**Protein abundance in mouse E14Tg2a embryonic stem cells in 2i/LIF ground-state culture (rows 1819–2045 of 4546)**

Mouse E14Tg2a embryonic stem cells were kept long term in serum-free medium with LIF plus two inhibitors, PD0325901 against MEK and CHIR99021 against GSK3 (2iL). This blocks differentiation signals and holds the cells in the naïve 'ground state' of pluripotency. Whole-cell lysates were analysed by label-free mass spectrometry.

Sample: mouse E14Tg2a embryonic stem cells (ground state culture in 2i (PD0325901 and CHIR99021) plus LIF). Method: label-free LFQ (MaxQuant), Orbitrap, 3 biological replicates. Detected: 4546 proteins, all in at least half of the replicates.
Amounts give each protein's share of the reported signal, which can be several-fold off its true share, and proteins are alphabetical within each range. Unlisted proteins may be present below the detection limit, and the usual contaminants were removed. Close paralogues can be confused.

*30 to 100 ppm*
Aamp, Angio-associated migratory cell protein
Abt1, Activator of basal transcription 1
Aco1, Cytoplasmic aconitate hydratase
Adnp, Activity-dependent neuroprotector homeobox protein
Afg2a, ATPase family gene 2 protein homolog A
Agfg1, Arf-GAP domain and FG repeat-containing protein 1
Ap2s1, AP-2 complex subunit sigma
Arfgef2, Brefeldin A-inhibited guanine nucleotide-exchange protein 2
Arhgef1, Rho guanine nucleotide exchange factor 1
Armc10, Armadillo repeat-containing protein 10
Arpc5, Actin-related protein 2/3 complex subunit 5
Atad2, ATPase family AAA domain-containing protein 2
Atp2b1, Plasma membrane calcium-transporting ATPase 1
Atp5pf, ATP synthase peripheral stalk subunit F6, mitochondrial
Atp6v1d, V-type proton ATPase subunit D
Atp6v1f, V-type proton ATPase subunit F
AU018091, Expressed sequence AU018091
Bag3, BAG family molecular chaperone regulator 3
Bccip, BRCA2 and CDKN1A-interacting protein
Bckdhb, 2-oxoisovalerate dehydrogenase subunit beta, mitochondrial
Bid, BH3-interacting domain death agonist
Bptf, Bromodomain PHD finger transcription factor
Btaf1, B-TFIID TATA-box binding protein associated factor 1
Bud31, Protein BUD31 homolog
Ca2, Carbonic anhydrase 2
Camk2g, Calcium/calmodulin-dependent protein kinase type II subunit gamma
Ccar2, Cell cycle and apoptosis regulator protein 2
Ccdc6, Coiled-coil domain-containing protein 6
Ccnh, Cyclin-H
Cdc23, Cell division cycle protein 23 homolog
Cdh1, Cadherin-1
Cdk4, Cyclin-dependent kinase 4
Cdk7, Cyclin-dependent kinase 7
Chaf1b, Chromatin assembly factor 1 subunit B
Champ1, Chromosome alignment-maintaining phosphoprotein 1
Chd1, Chromodomain-helicase-DNA-binding protein 1
Chek1, Serine/threonine-protein kinase Chk1
Clpb, Mitochondrial disaggregase
Cltb, Clathrin light chain B
Coa7, Cytochrome c oxidase assembly factor 7
Cotl1, Coactosin-like protein
Cox7a2, Cytochrome c oxidase subunit 7A2, mitochondrial
Cpsf2, Cleavage and polyadenylation specificity factor subunit 2
Crk, Adapter molecule crk
Crlf3, Cytokine receptor-like factor 3
Cryz, Quinone oxidoreductase
Csnk1a1, Casein kinase I isoform alpha
Ctdp1, RNA polymerase II subunit A C-terminal domain phosphatase
Cybc1, Cytochrome b-245 chaperone 1
Czib, CXXC motif containing zinc binding protein
Dap3, Small ribosomal subunit protein mS29
Dcaf1, DDB1- and CUL4-associated factor 1
Ddx51, ATP-dependent RNA helicase DDX51
Ddx52, Probable ATP-dependent RNA helicase DDX52
Dhcr24, Delta(24)-sterol reductase
Dhodh, Dihydroorotate dehydrogenase (quinone), mitochondrial
Dhx8, ATP-dependent RNA helicase DHX8
Dnaja3, DnaJ homolog subfamily A member 3, mitochondrial
Dnajb6, DnaJ homolog subfamily B member 6
Dpf2, Zinc finger protein ubi-d4
Dppa4, Developmental pluripotency-associated protein 4
Dynll2, Dynein light chain 2, cytoplasmic
Eps15l1, Epidermal growth factor receptor substrate 15-like 1
Eps8l2, Epidermal growth factor receptor kinase substrate 8-like protein 2
Ercc6l, DNA excision repair protein ERCC-6-like
Exosc2, Exosome complex component RRP4
Exosc6, Exosome complex component MTR3
Exosc8, Exosome complex component RRP43
Fam169a, Soluble lamin-associated protein of 75 kDa
Fam98a, Protein FAM98A
Far1, Fatty acyl-CoA reductase 1
Fdft1, Squalene synthase
Fhl1, Four and a half LIM domains protein 1
Gak, Cyclin-G-associated kinase
Gatad2b, Transcriptional repressor p66-beta
Gatd3, Glutamine amidotransferase-like class 1 domain-containing protein 3, mitochondrial
Gfpt1, Glutamine--fructose-6-phosphate aminotransferase [isomerizing] 1
Glrx, Glutaredoxin-1
Gls, Glutaminase kidney isoform, mitochondrial
Gmppb, Mannose-1-phosphate guanylyltransferase catalytic subunit beta
Golgb1, Golgin B1
Gtf2f1, General transcription factor IIF subunit 1
Gtf3c1, General transcription factor 3C polypeptide 1
Gtpbp1, GTP-binding protein 1
Hirip3, HIRA-interacting protein 3
Hmmr, Hyaluronan mediated motility receptor
Hpf1, Histone PARylation factor 1
Hras, GTPase HRas
Hsd17b11, Estradiol 17-beta-dehydrogenase 11
Idi1, Isopentenyl-diphosphate Delta-isomerase 1
Ints1, Integrator complex subunit 1
Ivns1abp, Influenza virus NS1A-binding protein homolog
Jarid2, Protein Jumonji
Jpt1, Jupiter microtubule associated homolog 1
Kif23, Kinesin-like protein KIF23
Kit, Mast/stem cell growth factor receptor Kit
Klhl22, Kelch-like protein 22
Kntc1, Kinetochore-associated protein 1
Krr1, KRR1 small subunit processome component homolog
Lcp1, Plastin-2
Lin7c, Protein lin-7 homolog C
Lsg1, Large subunit GTPase 1 homolog
Lsm12, Protein LSM12
Lsm3, U6 snRNA-associated Sm-like protein LSm3
Mad1l1, Mitotic spindle assembly checkpoint protein MAD1
Maoa, Amine oxidase [flavin-containing] A
Mga, MAX gene-associated protein
Mrpl22, Large ribosomal subunit protein uL22m
Mrpl37, Large ribosomal subunit protein mL37
Mrpl43, Large ribosomal subunit protein mL43
Mrps27, Small ribosomal subunit protein mS27
Mrps31, Small ribosomal subunit protein mS31
Mtor, Serine/threonine-protein kinase mTOR
Myo1e, Unconventional myosin-Ie
Ncbp3, Nuclear cap-binding protein subunit 3
Ndufa13, NADH dehydrogenase [ubiquinone] 1 alpha subcomplex subunit 13
Ndufa5, NADH dehydrogenase [ubiquinone] 1 alpha subcomplex subunit 5
Ndufa6, NADH dehydrogenase [ubiquinone] 1 alpha subcomplex subunit 6
Ndufa7, NADH dehydrogenase [ubiquinone] 1 alpha subcomplex subunit 7
Ndufs8, NADH dehydrogenase [ubiquinone] iron-sulfur protein 8, mitochondrial
Ngdn, Neuroguidin
Nmral1, NmrA-like family domain-containing protein 1
Nol8, Nucleolar protein 8
Nol9, Polynucleotide 5'-hydroxyl-kinase NOL9
Nop53, Ribosome biogenesis protein NOP53
Nop9, Nucleolar protein 9
Nsd1, Histone-lysine N-methyltransferase, H3 lysine-36 specific
Nsdhl, Sterol-4-alpha-carboxylate 3-dehydrogenase, decarboxylating
Nup210, Nuclear pore membrane glycoprotein 210
Orc1, Origin recognition complex subunit 1
Paf1, RNA polymerase II-associated factor 1 homolog
Pafah1b3, Platelet-activating factor acetylhydrolase IB subunit alpha1
Pck2, Phosphoenolpyruvate carboxykinase [GTP], mitochondrial
Pcmt1, Protein-L-isoaspartate(D-aspartate) O-methyltransferase
Pdia5, Protein disulfide-isomerase A5
Pdlim5, PDZ and LIM domain protein 5
Pdxk, Pyridoxal kinase
Pir, Pirin
Plcg2, 1-phosphatidylinositol 4,5-bisphosphate phosphodiesterase gamma-2
Plpbp, Pyridoxal phosphate homeostasis protein
Pls3, Plastin-3
Poglut1, Protein O-glucosyltransferase 1
Pogz, Pogo transposable element with ZNF domain
Pole, DNA polymerase epsilon catalytic subunit A
Polr1e, DNA-directed RNA polymerase I subunit RPA49
Polr2c, DNA-directed RNA polymerase II subunit RPB3
Pop1, Processing of 1, ribonuclease P/MRP family, (S. cerevisiae)
Ppa2, Inorganic pyrophosphatase 2, mitochondrial
Ppcs, Phosphopantothenate--cysteine ligase
Ppig, Peptidyl-prolyl cis-trans isomerase G
Ppih, Peptidyl-prolyl cis-trans isomerase H
Ppm1b, Protein phosphatase 1B
Ppp1cc, Serine/threonine-protein phosphatase PP1-gamma catalytic subunit
Ppp1r8, Nuclear inhibitor of protein phosphatase 1
Ppp4r2, Serine/threonine-protein phosphatase 4 regulatory subunit 2
Ppp6c, Serine/threonine-protein phosphatase 6 catalytic subunit
Prkar2a, cAMP-dependent protein kinase type II-alpha regulatory subunit
Prmt7, Protein arginine N-methyltransferase 7
Psmg2, Proteasome assembly chaperone 2
Ptk7, Inactive tyrosine-protein kinase 7
Rab11fip1, Rab11 family-interacting protein 1
Rbbp5, Retinoblastoma-binding protein 5
Rbm15, RNA-binding protein 15
Rbm22, Pre-mRNA-splicing factor RBM22
Rbx1, E3 ubiquitin-protein ligase RBX1
Rcor2, REST corepressor 2
Ric8a, Chaperone Ric-8A
Rnaseh2a, Ribonuclease H2 subunit A
Rnaseh2b, Ribonuclease H2 subunit B
Rnf114, E3 ubiquitin-protein ligase RNF114
Rpap3, RNA polymerase II-associated protein 3
Rpp30, Ribonuclease P protein subunit p30
Rps4l, 40S ribosomal protein S4
Scrib, Protein scribble homolog
Sde2, Splicing regulator SDE2
Sec23ip, SEC23-interacting protein
Sec62, Translocation protein SEC62
Serpinb9b, R86
Sh3bp1, SH3 domain-binding protein 1
Sirt1, NAD-dependent protein deacetylase sirtuin-1
Skic3, Superkiller complex protein 3
Slc12a7, Solute carrier family 12 member 7
Slc2a1, Solute carrier family 2, facilitated glucose transporter member 1
Smarcb1, SWI/SNF-related matrix-associated actin-dependent regulator of chromatin subfamily B member 1
Smndc1, Survival of motor neuron-related-splicing factor 30
Sms, Spermine synthase
Sntb2, Beta-2-syntrophin
Sox2, Transcription factor SOX-2
Spag5, Sperm-associated antigen 5
Srp54, Signal recognition particle subunit SRP54
Srpra, Signal recognition particle receptor subunit alpha
Srprb, Signal recognition particle receptor subunit beta
Ssr1, Translocon-associated protein subunit alpha
Stk24, Serine/threonine-protein kinase 24
Stub1, E3 ubiquitin-protein ligase CHIP
Supv3l1, ATP-dependent RNA helicase SUPV3L1, mitochondrial
Surf4, Surfeit locus protein 4
Surf6, Surfeit locus protein 6
Swap70, Switch-associated protein 70
Swi5, DNA repair protein SWI5 homolog
Tfip11, Tuftelin-interacting protein 11
Thoc1, THO complex subunit 1
Thoc2, THO complex subunit 2
Tmed9, Transmembrane emp24 domain-containing protein 9
Tmem33, Transmembrane protein 33
Tomm5, Mitochondrial import receptor subunit TOM5 homolog
Tpm1, Tropomyosin 1, alpha
Tpx2, Targeting protein for Xklp2
Tra2a, Transformer-2 protein homolog alpha
Trim33, E3 ubiquitin-protein ligase TRIM33
Trip10, Cdc42-interacting protein 4
Trip13, Pachytene checkpoint protein 2 homolog
Trir, Telomerase RNA component interacting RNase
Trrap, Transformation/transcription domain-associated protein
Tsnax, Translin-associated protein X
Ubl5, Ubiquitin-like protein 5
Ufd1, Ubiquitin recognition factor in ER-associated degradation protein 1
Ufl1, E3 UFM1-protein ligase 1
Uhrf1, E3 ubiquitin-protein ligase UHRF1
Vps25, Vacuolar protein-sorting-associated protein 25
Vps36, Vacuolar protein-sorting-associated protein 36
Xrcc1, DNA repair protein XRCC1
Yes1, Tyrosine-protein kinase Yes
Yme1l1, ATP-dependent zinc metalloprotease YME1L1
Zfp640
Zfr, Zinc finger RNA-binding protein
Zwint, Outer kinetochore KNL1 complex subunit ZWINT